**rplA Large ribosomal subunit protein uL1, Helicobacter pylori**

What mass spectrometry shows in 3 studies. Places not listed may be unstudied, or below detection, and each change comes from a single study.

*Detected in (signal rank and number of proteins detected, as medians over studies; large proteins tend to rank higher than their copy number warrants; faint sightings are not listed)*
- cultured cells; rank 110 of 1100 (3 studies, 46 to 220)

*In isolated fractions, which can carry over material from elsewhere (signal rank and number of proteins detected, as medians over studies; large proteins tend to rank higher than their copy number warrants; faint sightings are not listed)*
- cultured cells, shaving supernatant; rank 120 of 800 (1 study)

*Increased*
- trypsin shaving vs no trypsin, 10 min, unfixed cells [shaving supernatant of live Helicobacter pylori strain J99 cells]: 2.4-fold (n=4)
- trypsin shaving vs no trypsin, 20 min, unfixed cells [shaving supernatant of live Helicobacter pylori strain J99 cells]: 4.2-fold (n=4)
- trypsin shaving vs no trypsin, 30 min, unfixed cells [shaving supernatant of live Helicobacter pylori strain J99 cells]: 4.9-fold (n=4)
- trypsin shaving vs no trypsin, 10 min, PFA-fixed cells [shaving supernatant of live Helicobacter pylori strain J99 cells]: 1.9-fold (n=4)